# Afp (Alpha-fetoprotein), Rattus norvegicus [P02773]

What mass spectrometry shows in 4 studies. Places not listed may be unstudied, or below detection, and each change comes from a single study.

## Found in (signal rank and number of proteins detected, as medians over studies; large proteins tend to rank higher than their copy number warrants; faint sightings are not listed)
* ovary [#31 of 2400 (1 study)]
* primitive heart tube [#85 of 7100 (1 study)]
* cerebrospinal fluid [#300 of 990 (1 study)]
* heart ventricle [#500 of 2100 (1 study)]
* heart primordium [#940 of 7200 (1 study)]

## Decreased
* Rbm20 knockout vs wild type — ventricular heart tissue of 3-week-old rats — 8.5-fold (n=8)